**S-adenosylmethionine synthase (SAM2) in Candida albicans**

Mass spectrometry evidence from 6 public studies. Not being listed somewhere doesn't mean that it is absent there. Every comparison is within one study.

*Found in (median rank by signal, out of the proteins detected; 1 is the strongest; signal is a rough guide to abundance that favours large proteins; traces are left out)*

• cultured cells: no. 24 of 3400 (4 studies, 23 to 180)
• bone marrow-derived macrophages (Mus musculus with Candida albicans): no. 440 of 9300 (1 study)

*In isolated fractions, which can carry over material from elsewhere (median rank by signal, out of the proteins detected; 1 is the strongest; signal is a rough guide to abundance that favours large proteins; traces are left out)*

• cultured cells, mitochondria: no. 210 of 2000 (1 study)

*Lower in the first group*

• YNB-NAG vs YNB minimal medium — Candida albicans SC5314 cells — 2.3× (n=4)
• Lee medium vs YNB minimal medium — Candida albicans SC5314 cells — 1.7× (n=4)
• Spider medium vs YNB minimal medium — Candida albicans SC5314 cells — 4.5× (n=4)